Zea mays ZEAMMB73_Zm00001d028474, Beta-galactosidase [A0A1D6JWI9]

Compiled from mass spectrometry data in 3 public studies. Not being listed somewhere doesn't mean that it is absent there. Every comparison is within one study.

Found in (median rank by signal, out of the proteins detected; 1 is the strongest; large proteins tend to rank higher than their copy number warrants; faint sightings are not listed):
leaf; #350 of 1700 (1 study)
root (Zea mays with Herbaspirillum seropedicae); #620 of 1000 (1 study)
root; #3200 of 5200 (1 study)

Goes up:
roots of greenhouse-grown maize plants inoculated with Andropogon virginicus soil rhizobiota | drought (40% field capacity) vs ambient moisture (80% field capacity), both with autoclaved inoculum | 2.3-fold (n=3)
roots of greenhouse-grown maize plants inoculated with Andropogon virginicus soil rhizobiota | live vs autoclaved Andropogon inoculum, both under ambient moisture | 2.7-fold (n=3)